**Compounds identified in beef (Bos taurus skeletal muscle)**

Retail beef, which is cattle skeletal muscle, was extracted and analysed by untargeted liquid chromatography–tandem mass spectrometry under a standardised food metabolomics protocol. Compounds were named by matching fragment spectra to reference libraries.

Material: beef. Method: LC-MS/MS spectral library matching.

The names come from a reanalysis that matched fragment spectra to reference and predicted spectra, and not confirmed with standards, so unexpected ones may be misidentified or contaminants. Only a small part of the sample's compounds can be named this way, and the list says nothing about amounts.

* Carnosine
* Glu-Tyr
* Phenylalanine
* Riboflavin
* Tryptophan
* Tyrosine

Carnosine is a histidine-containing dipeptide that is especially abundant in skeletal muscle, where it buffers acid. Its detection is typical of meat.